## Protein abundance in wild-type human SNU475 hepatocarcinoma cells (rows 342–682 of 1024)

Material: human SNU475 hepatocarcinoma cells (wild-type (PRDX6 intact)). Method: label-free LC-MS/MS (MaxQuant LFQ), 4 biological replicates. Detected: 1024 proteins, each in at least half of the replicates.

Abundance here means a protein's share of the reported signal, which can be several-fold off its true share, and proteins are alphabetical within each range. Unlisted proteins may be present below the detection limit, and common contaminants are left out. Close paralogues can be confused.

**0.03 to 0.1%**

| Gene | Accession | Protein name |
| --- | --- | --- |
| ADH5 | P11766 | Alcohol dehydrogenase class-3 |
| AHNAK | Q09666 | Neuroblast differentiation-associated protein AHNAK |
| AIMP2 | Q13155 | Aminoacyl tRNA synthase complex-interacting multifunctional protein 2 |
| ALDH9A1 | P49189 | 4-trimethylaminobutyraldehyde dehydrogenase |
| ANXA6 | P08133 | Annexin A6 |
| ARCN1 | P48444 | Coatomer subunit delta |
| ARHGAP1 | Q07960 | Rho GTPase-activating protein 1 |
| ARPC4 | P59998 | Actin-related protein 2/3 complex subunit 4 |
| BASP1 | P80723 | Brain acid soluble protein 1 |
| CDC42 | P60953 | Cell division control protein 42 homolog |
| CKB | P12277 | Creatine kinase B-type |
| COPB1 | P53618 | Coatomer subunit beta |
| COPB2 | P35606 | Coatomer subunit beta' |
| COPZ1 | P61923 | Coatomer subunit zeta-1 |
| DARS1 | P14868 | Aspartate--tRNA ligase, cytoplasmic |
| DDX6 | P26196 | Probable ATP-dependent RNA helicase DDX6 |
| DNM1L | O00429 | Dynamin-1-like protein |
| DPYSL3 | Q14195 | Dihydropyrimidinase-related protein 3 |
| ECPAS | Q5VYK3 | Proteasome adapter and scaffold protein ECM29 |
| EEF1E1 | O43324 | Eukaryotic translation elongation factor 1 epsilon-1 |
| EIF2S3/EIF2S3B | P41091 | Eukaryotic translation initiation factor 2 subunit 3 |
| EIF3A | Q14152 | Eukaryotic translation initiation factor 3 subunit A |
| EIF3F | O00303 | Eukaryotic translation initiation factor 3 subunit F |
| EIF3G | O75821 | Eukaryotic translation initiation factor 3 subunit G |
| EIF3M | Q7L2H7 | Eukaryotic translation initiation factor 3 subunit M |
| ERP44 | Q9BS26 | Endoplasmic reticulum resident protein 44 |
| GMPS | P49915 | GMP synthase [glutamine-hydrolyzing] |
| HMGCS1 | Q01581 | Hydroxymethylglutaryl-CoA synthase, cytoplasmic |
| HNRNPD | Q14103 | Heterogeneous nuclear ribonucleoprotein D0 |
| HSPA9 | P38646 | Stress-70 protein, mitochondrial |
| HSPE1 | P61604 | 10 kDa heat shock protein, mitochondrial |
| HSPH1 | Q92598 | Heat shock protein 105 kDa |
| IARS1 | P41252 | Isoleucine--tRNA ligase, cytoplasmic |
| IFI35 | P80217 | Interferon-induced 35 kDa protein |
| IGF2BP3 | O00425 | Insulin-like growth factor 2 mRNA-binding protein 3 |
| LAMB1 | P07942 | Laminin subunit beta-1 |
| LAP3 | P28838 | Cytosol aminopeptidase |
| LARS1 | Q9P2J5 | Leucine--tRNA ligase, cytoplasmic |
| MAGED2 | Q9UNF1 | Melanoma-associated antigen D2 |
| MAPK1 | P28482 | Mitogen-activated protein kinase 1 |
| MAPRE1 | Q15691 | Microtubule-associated protein RP/EB family member 1 |
| MAT2B | Q9NZL9 | Methionine adenosyltransferase 2 subunit beta |
| MCM7 | P33993 | DNA replication licensing factor MCM7 |
| NACA | E9PAV3 | Nascent polypeptide-associated complex subunit alpha, muscle-specific form |
| NANS | Q9NR45 | N-acetylneuraminate-9-phosphate synthase |
| NAP1L4 | Q99733 | Nucleosome assembly protein 1-like 4 |
| NHERF1 | O14745 | Na(+)/H(+) exchange regulatory cofactor NHE-RF1 |
| NIBAN2 | Q96TA1 | Protein Niban 2 |
| NPEPPS | P55786 | Puromycin-sensitive aminopeptidase |
| PAFAH1B2 | P68402 | Platelet-activating factor acetylhydrolase IB subunit alpha2 |
| PCMT1 | P22061 | Protein-L-isoaspartate(D-aspartate) O-methyltransferase |
| PFDN2 | Q9UHV9 | Prefoldin subunit 2 |
| PFKL | P17858 | ATP-dependent 6-phosphofructokinase, liver type |
| PGLS | O95336 | 6-phosphogluconolactonase |
| PGM1 | P36871 | Phosphoglucomutase-1 |
| PRKAR1A | P10644 | cAMP-dependent protein kinase type I-alpha regulatory subunit |
| PRKCSH | P14314 | Glucosidase 2 subunit beta |
| PRMT1 | Q99873 | Protein arginine N-methyltransferase 1 |
| PSMB1 | P20618 | Proteasome subunit beta type-1 |
| PSMB7 | Q99436 | Proteasome subunit beta type-7 |
| PSMC5 | P62195 | 26S proteasome regulatory subunit 8 |
| PSMD1 | Q99460 | 26S proteasome non-ATPase regulatory subunit 1 |
| PSMD2 | Q13200 | 26S proteasome non-ATPase regulatory subunit 2 |
| PSMD3 | O43242 | 26S proteasome non-ATPase regulatory subunit 3 |
| PSME1 | Q06323 | Proteasome activator complex subunit 1 |
| PSME3 | P61289 | Proteasome activator complex subunit 3 |
| QARS1 | P47897 | Glutamine--tRNA ligase |
| RAB1A | P62820 | Ras-related protein Rab-1A |
| RAD23A | P54725 | UV excision repair protein RAD23 homolog A |
| RAD23B | P54727 | UV excision repair protein RAD23 homolog B |
| RDX | P35241 | Radixin |
| RPL10 | P27635 | Large ribosomal subunit protein uL16 |
| RPL24 | P83731 | Large ribosomal subunit protein eL24 |
| RPL38 | P63173 | Large ribosomal subunit protein eL38 |
| RPL5 | P46777 | Large ribosomal subunit protein uL18 |
| RPL6 | Q02878 | Large ribosomal subunit protein eL6 |
| RPS15A | P62244 | Small ribosomal subunit protein uS8 |
| RPS16 | P62249 | Small ribosomal subunit protein uS9 |
| RPS23 | P62266 | Small ribosomal subunit protein uS12 |
| RPS24 | P62847 | Small ribosomal subunit protein eS24 |
| RPS27 | P42677 | Small ribosomal subunit protein eS27 |
| RPS9 | P46781 | Small ribosomal subunit protein uS4 |
| RUVBL2 | Q9Y230 | RuvB-like 2 |
| SAE1 | Q9UBE0 | SUMO-activating enzyme subunit 1 |
| SARS1 | P49591 | Serine--tRNA ligase, cytoplasmic |
| SEC13 | P55735 | Protein SEC13 homolog |
| SELENBP1 | Q13228 | Methanethiol oxidase |
| SERPINB9 | P50453 | Serpin B9 |
| SPTBN1 | Q01082 | Spectrin beta chain, non-erythrocytic 1 |
| SRM | P19623 | Spermidine synthase |
| SRP14 | P37108 | Signal recognition particle 14 kDa protein |
| SULT1A3/SULT1A4 | P0DMM9 | Sulfotransferase 1A3 |
| TBCA | O75347 | Tubulin-specific chaperone A |
| TBCB | Q99426 | Tubulin-folding cofactor B |
| TMOD3 | Q9NYL9 | Tropomodulin-3 |
| TNPO1 | Q92973 | Transportin-1 |
| TPD52L2 | O43399 | Tumor protein D54 |
| TXNL1 | O43396 | Thioredoxin-like protein 1 |
| VPS35 | Q96QK1 | Vacuolar protein sorting-associated protein 35 |
| ZYX | Q15942 | Zyxin |

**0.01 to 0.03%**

| Gene | Accession | Name |
| --- | --- | --- |
| ACBD3 | Q9H3P7 | Golgi resident protein GCP60 |
| ACO1 | P21399 | Cytoplasmic aconitate hydratase |
| ACOT7 | O00154 | Cytosolic acyl coenzyme A thioester hydrolase |
| ACP1 | P24666 | Low molecular weight phosphotyrosine protein phosphatase |
| ADD1 | P35611 | Alpha-adducin |
| AHSA1 | O95433 | Activator of 90 kDa heat shock protein ATPase homolog 1 |
| AIMP1 | Q12904 | Aminoacyl tRNA synthase complex-interacting multifunctional protein 1 |
| AKAP12 | Q02952 | A-kinase anchor protein 12 |
| AKR1B1 | P15121 | Aldo-keto reductase family 1 member B1 |
| ALDH7A1 | P49419 | Alpha-aminoadipic semialdehyde dehydrogenase |
| ANP32E | Q9BTT0 | Acidic leucine-rich nuclear phosphoprotein 32 family member E |
| ANXA11 | P50995 | Annexin A11 |
| AP1B1 | Q10567 | AP-1 complex subunit beta-1 |
| AP2A1 | O95782 | AP-2 complex subunit alpha-1 |
| AP2B1 | P63010 | AP-2 complex subunit beta |
| APEH | P13798 | Acylamino-acid-releasing enzyme |
| ARF3/ARF1 | P61204 | ADP-ribosylation factor 3 |
| ARPC3 | O15145 | Actin-related protein 2/3 complex subunit 3 |
| ARPC5 | O15511 | Actin-related protein 2/3 complex subunit 5 |
| ATP5F1B | P06576 | ATP synthase F(1) complex subunit beta, mitochondrial |
| ATP6V1B2 | P21281 | V-type proton ATPase subunit B, brain isoform |
| BLMH | Q13867 | Bleomycin hydrolase |
| BLVRA | P53004 | Biliverdin reductase A |
| BPNT1 | O95861 | 3'(2'),5'-bisphosphate nucleotidase 1 |
| BTF3 | P20290 | Transcription factor BTF3 |
| CACYBP | Q9HB71 | Calcyclin-binding protein |
| CALD1 | C9J813 | Caldesmon 1 |
| CALU | O43852 | Calumenin |
| CAP2 | P40123 | Adenylyl cyclase-associated protein 2 |
| CAPN2 | P17655 | Calpain-2 catalytic subunit |
| CAPRIN1 | Q14444 | Caprin-1 |
| CARM1 | Q86X55 | Histone-arginine methyltransferase CARM1 |
| CCAR2 | Q8N163 | Cell cycle and apoptosis regulator protein 2 |
| CDK1 | P06493 | Cyclin-dependent kinase 1 |
| CFL2 | Q9Y281 | Cofilin-2 |
| CLTA | P09496 | Clathrin light chain A |
| CMPK1 | P30085 | UMP-CMP kinase |
| CNDP2 | Q96KP4 | Cytosolic non-specific dipeptidase |
| CNN2 | Q99439 | Calponin-2 |
| CNPY2 | Q9Y2B0 | Protein canopy homolog 2 |
| COPE | O14579 | Coatomer subunit epsilon |
| COPS8 | Q99627 | COP9 signalosome complex subunit 8 |
| CPNE3 | O75131 | Copine-3 |
| CPPED1 | Q9BRF8 | Serine/threonine-protein phosphatase CPPED1 |
| CSNK2A1/CSNK2A3 | P68400 | Casein kinase II subunit alpha |
| CTBP1 | Q13363 | C-terminal-binding protein 1 |
| CTPS1 | P17812 | CTP synthase 1 |
| CTSA | P10619 | Lysosomal protective protein |
| CTSZ | Q9UBR2 | Cathepsin Z |
| DAB2 | P98082 | Disabled homolog 2 |
| DBN1 | Q16643 | Drebrin |
| DBNL | Q9UJU6 | Drebrin-like protein |
| DCTN2 | Q13561 | Dynactin subunit 2 |
| DDAH2 | O95865 | Putative hydrolase DDAH2 |
| DDB1 | Q16531 | DNA damage-binding protein 1 |
| DDX1 | Q92499 | ATP-dependent RNA helicase DDX1 |
| DDX5 | P17844 | Probable ATP-dependent RNA helicase DDX5 |
| DNAJA1 | P31689 | DnaJ homolog subfamily A member 1 |
| DNAJB4 | Q9UDY4 | DnaJ homolog subfamily B member 4 |
| DNPEP | Q9ULA0 | Aspartyl aminopeptidase |
| DUT | P33316 | Deoxyuridine 5'-triphosphate nucleotidohydrolase, mitochondrial |
| DYNC1I2 | Q13409 | Cytoplasmic dynein 1 intermediate chain 2 |
| DYNLRB1/DYNLRB2 | Q9NP97 | Dynein light chain roadblock-type 1 |
| EHD4 | Q9H223 | EH domain-containing protein 4 |
| EIF2A | Q9BY44 | Eukaryotic translation initiation factor 2A |
| EIF3B | P55884 | Eukaryotic translation initiation factor 3 subunit B |
| EIF3C/EIF3CL | Q99613 | Eukaryotic translation initiation factor 3 subunit C |
| EIF3D | O15371 | Eukaryotic translation initiation factor 3 subunit D |
| EIF3E | P60228 | Eukaryotic translation initiation factor 3 subunit E |
| EIF3I | Q13347 | Eukaryotic translation initiation factor 3 subunit I |
| EIF3J | O75822 | Eukaryotic translation initiation factor 3 subunit J |
| EIF3K | Q9UBQ5 | Eukaryotic translation initiation factor 3 subunit K |
| EIF3L | Q9Y262 | Eukaryotic translation initiation factor 3 subunit L |
| EIF4B | P23588 | Eukaryotic translation initiation factor 4B |
| EIF5A/EIF5AL1/EIF5A2 | P63241 | Eukaryotic translation initiation factor 5A-1 |
| ELOB | Q15370 | Elongin-B |
| ELOC | Q15369 | Elongin-C |
| EPDR1 | Q9UM22 | Mammalian ependymin-related protein 1 |
| EPHX1 | P07099 | Epoxide hydrolase 1 |
| ERP29 | P30040 | Endoplasmic reticulum resident protein 29 |
| ETF1 | P62495 | Eukaryotic peptide chain release factor subunit 1 |
| ETFB | P38117 | Electron transfer flavoprotein subunit beta |
| FAH | P16930 | Fumarylacetoacetase |
| FAM114A1 | Q8IWE2 | Protein NOXP20 |
| FARSB | Q9NSD9 | Phenylalanine--tRNA ligase beta subunit |
| FERMT2 | Q96AC1 | Fermitin family homolog 2 |
| FHL2 | Q14192 | Four and a half LIM domains protein 2 |
| FKBP4 | Q02790 | Peptidyl-prolyl cis-trans isomerase FKBP4 |
| FLII | Q13045 | Protein flightless-1 homolog |
| FXR1 | P51114 | RNA-binding protein FXR1 |
| GALK1 | P51570 | Galactokinase |
| GBP1 | P32455 | Guanylate-binding protein 1 |
| GCLC | P48506 | Glutamate--cysteine ligase catalytic subunit |
| GCN1 | Q92616 | Stalled ribosome sensor GCN1 |
| GET3 | O43681 | ATPase GET3 |
| GFPT1 | Q06210 | Glutamine--fructose-6-phosphate aminotransferase [isomerizing] 1 |
| GGH | Q92820 | Gamma-glutamyl hydrolase |
| GNS | P15586 | N-acetylglucosamine-6-sulfatase |
| GORASP2 | Q9H8Y8 | Golgi reassembly-stacking protein 2 |
| GSTO1 | P78417 | Glutathione S-transferase omega-1 |
| H1-4/H1-2/H1-3 | P10412 | Histone H1.4 |
| H4C1 | P62805 | Histone H4 |
| HAT1 | O14929 | Histone acetyltransferase type B catalytic subunit |
| HMBS | P08397 | Porphobilinogen deaminase |
| HNRNPA1 | P09651 | Heterogeneous nuclear ribonucleoprotein A1 |
| HNRNPAB | Q99729 | Heterogeneous nuclear ribonucleoprotein A/B |
| HNRNPR | O43390 | Heterogeneous nuclear ribonucleoprotein R |
| HSPA2 | P54652 | Heat shock-related 70 kDa protein 2 |
| HYOU1 | Q9Y4L1 | Hypoxia up-regulated protein 1 |
| IDI1 | Q13907 | Isopentenyl-diphosphate Delta-isomerase 1 |
| IGF2BP1 | Q9NZI8 | Insulin-like growth factor 2 mRNA-binding protein 1 |
| ILF2 | Q12905 | Interleukin enhancer-binding factor 2 |
| ILF3 | Q12906 | Interleukin enhancer-binding factor 3 |
| IPO7 | O95373 | Importin-7 |
| IPO9 | Q96P70 | Importin-9 |
| ITPA | Q9BY32 | Inosine triphosphate pyrophosphatase |
| KHSRP | Q92945 | Far upstream element-binding protein 2 |
| KPNA2 | P52292 | Importin subunit alpha-1 |
| KPNA4 | O00629 | Importin subunit alpha-3 |
| KPNA6 | O60684 | Importin subunit alpha-7 |
| LAMC1 | P11047 | Laminin subunit gamma-1 |
| LARP1 | Q6PKG0 | La-related protein 1 |
| LASP1 | Q14847 | LIM and SH3 domain protein 1 |
| LIMA1 | Q9UHB6 | LIM domain and actin-binding protein 1 |
| LMNA | P02545 | Prelamin-A/C |
| LRRC47 | Q8N1G4 | Leucine-rich repeat-containing protein 47 |
| LRRFIP1 | Q32MZ4 | Leucine-rich repeat flightless-interacting protein 1 |
| MAP1A | P78559 | Microtubule-associated protein 1A |
| MAP2K2 | P36507 | Dual specificity mitogen-activated protein kinase kinase 2 |
| MARCKS | P29966 | Myristoylated alanine-rich C-kinase substrate |
| MARS1 | P56192 | Methionine--tRNA ligase, cytoplasmic |
| MCM2 | P49736 | DNA replication licensing factor MCM2 |
| MCM5 | P33992 | DNA replication licensing factor MCM5 |
| MCM6 | Q14566 | DNA replication licensing factor MCM6 |
| ME1 | P48163 | NADP-dependent malic enzyme |
| MTHFD1 | P11586 | C-1-tetrahydrofolate synthase, cytoplasmic |
| MYG1 | Q9HB07 | MYG1 exonuclease |
| MYH10 | P35580 | Myosin-10 |
| NAGK | Q9UJ70 | N-acetyl-D-glucosamine kinase |
| NAXE | Q8NCW5 | NAD(P)H-hydrate epimerase |
| NDRG1 | Q92597 | Protein NDRG1 |
| NDRG3 | Q9UGV2 | Protein NDRG3 |
| NES | P48681 | Nestin |
| NNMT | P40261 | Nicotinamide N-methyltransferase |
| NSFL1C | Q9UNZ2 | NSFL1 cofactor p47 |
| P4HA2 | O15460 | Prolyl 4-hydroxylase subunit alpha-2 |
| PABPC4 | Q13310 | Polyadenylate-binding protein 4 |
| PAFAH1B1 | P43034 | Platelet-activating factor acetylhydrolase IB subunit beta |
| PAFAH1B3 | Q15102 | Platelet-activating factor acetylhydrolase IB subunit alpha1 |
| PDCD5 | O14737 | Programmed cell death protein 5 |
| PDXK | O00764 | Pyridoxal kinase |
| PEPD | P12955 | Xaa-Pro dipeptidase |
| PFAS | O15067 | Phosphoribosylformylglycinamidine synthase |
| PFDN5 | Q99471 | Prefoldin subunit 5 |
| PFDN6 | O15212 | Prefoldin subunit 6 |
| PHPT1 | Q9NRX4 | 14 kDa phosphohistidine phosphatase |
| PLD3 | Q8IV08 | 5'-3' exonuclease PLD3 |
| PPA1 | Q15181 | Inorganic pyrophosphatase |
| PPM1F | P49593 | Protein phosphatase 1F |
| PPM1G | O15355 | Protein phosphatase 1G |
| PPME1 | Q9Y570 | Protein phosphatase methylesterase 1 |
| PPP2R2A | P63151 | Serine/threonine-protein phosphatase 2A 55 kDa regulatory subunit B alpha isoform |
| PPP3CA | Q08209 | Protein phosphatase 3 catalytic subunit alpha |
| PPP5C | P53041 | Serine/threonine-protein phosphatase 5 |
| PPP6C | O00743 | Serine/threonine-protein phosphatase 6 catalytic subunit |
| PRDX4 | Q13162 | Peroxiredoxin-4 |
| PRKDC | P78527 | DNA-dependent protein kinase catalytic subunit |
| PRMT5 | O14744 | Protein arginine N-methyltransferase 5 |
| PRPF19 | Q9UMS4 | Pre-mRNA-processing factor 19 |
| PRRC1 | Q96M27 | Protein PRRC1 |
| PSAT1 | Q9Y617 | Phosphoserine aminotransferase |
| PSMB4 | P28070 | Proteasome subunit beta type-4 |
| PSMB5 | P28074 | Proteasome subunit beta type-5 |
| PSMB6 | P28072 | Proteasome subunit beta type-6 |
| PSMB9 | P28065 | Proteasome subunit beta type-9 |
| PSMC6 | P62333 | 26S proteasome regulatory subunit 10B |
| PSMD10 | O75832 | 26S proteasome non-ATPase regulatory subunit 10 |
| PSMD13 | Q9UNM6 | 26S proteasome non-ATPase regulatory subunit 13 |
| PSMD7 | P51665 | 26S proteasome non-ATPase regulatory subunit 7 |
| PSMG1 | O95456 | Proteasome assembly chaperone 1 |
| PTGES3 | Q15185 | Prostaglandin E synthase 3 |
| PTMS | P20962 | Parathymosin |
| PTPA | Q15257 | Serine/threonine-protein phosphatase 2A activator |
| PUF60 | Q9UHX1 | Poly(U)-binding-splicing factor PUF60 |
| PYGL | P06737 | Glycogen phosphorylase, liver form |
| QDPR | P09417 | Dihydropteridine reductase |
| RAB11A/RAB11B | P62491 | Ras-related protein Rab-11A |
| RAC1/RAC2/RAC3 | P63000 | Ras-related C3 botulinum toxin substrate 1 |
| RBBP4 | Q09028 | Histone-binding protein RBBP4 |
| RHOC | P08134 | Rho-related GTP-binding protein RhoC |
| ROCK2 | O75116 | Rho-associated protein kinase 2 |
| RPL13 | P26373 | Large ribosomal subunit protein eL13 |
| RPL13A | P40429 | Large ribosomal subunit protein uL13 |
| RPL14 | P50914 | Large ribosomal subunit protein eL14 |
| RPL15 | P61313 | Large ribosomal subunit protein eL15 |
| RPL18 | Q07020 | Large ribosomal subunit protein eL18 |
| RPL19 | P84098 | Large ribosomal subunit protein eL19 |
| RPL26/RPL26L1 | P61254 | Large ribosomal subunit protein uL24 |
| RPL34 | P49207 | Large ribosomal subunit protein eL34 |
| RPL35 | P42766 | Large ribosomal subunit protein uL29 |
| RPL36 | Q9Y3U8 | Large ribosomal subunit protein eL36 |
| RPL8 | P62917 | Large ribosomal subunit protein uL2 |
| RPL9 | P32969 | Large ribosomal subunit protein uL6 |
| RPS15 | P62841 | Small ribosomal subunit protein uS19 |
| RPS28 | P62857 | Small ribosomal subunit protein eS28 |
| RRBP1 | Q9P2E9 | Ribosome-binding protein 1 |
| RTCB | Q9Y3I0 | RNA-splicing ligase RtcB homolog |
| RTN4 | Q9NQC3 | Reticulon-4 |
| S100A11 | P31949 | Protein S100-A11 |
| SART3 | Q15020 | Spliceosome associated factor 3, U4/U6 recycling protein |
| SEC23A | Q15436 | Protein transport protein Sec23A |
| SEPHS1 | P49903 | Selenide, water dikinase 1 |
| SEPTIN2 | Q15019 | Septin-2 |
| SERPINB1 | P30740 | Leukocyte elastase inhibitor |
| SFPQ | P23246 | Splicing factor, proline- and glutamine-rich |
| SH3GL1 | Q99961 | Endophilin-A2 |
| SH3GLB1 | Q9Y371 | Endophilin-B1 |
| SKP1 | P63208 | S-phase kinase-associated protein 1 |
| SNX1 | Q13596 | Sorting nexin-1 |
| SNX2 | O60749 | Sorting nexin-2 |
| SNX5 | Q9Y5X3 | Sorting nexin-5 |
| STAT3 | P40763 | Signal transducer and activator of transcription 3 |
| STRAP | Q9Y3F4 | Serine-threonine kinase receptor-associated protein |
| TAGLN2 | P37802 | Transgelin-2 |
| TARS1 | P26639 | Threonine--tRNA ligase 1, cytoplasmic |
| TNKS1BP1 | Q9C0C2 | 182 kDa tankyrase-1-binding protein |
| TP53I3 | Q53FA7 | Quinone oxidoreductase PIG3 |
| TPD52 | P55327 | Tumor protein D52 |
| TPR | P12270 | Nucleoprotein TPR |
| TUBB4A | P04350 | Tubulin beta-4A chain |
| TWF1 | Q12792 | Twinfilin-1 |
| TWF2 | Q6IBS0 | Twinfilin-2 |
| TXNDC17 | Q9BRA2 | Thioredoxin domain-containing protein 17 |
| UBA2 | Q9UBT2 | SUMO-activating enzyme subunit 2 |
| UROD | P06132 | Uroporphyrinogen decarboxylase |
| USO1 | O60763 | General vesicular transport factor p115 |
| USP5 | P45974 | Ubiquitin carboxyl-terminal hydrolase 5 |
| VBP1 | P61758 | Prefoldin subunit 3 |
| XPO1 | O14980 | Exportin-1 |
| YARS1 | P54577 | Tyrosine--tRNA ligase, cytoplasmic |
| YBX3 | P16989 | Y-box-binding protein 3 |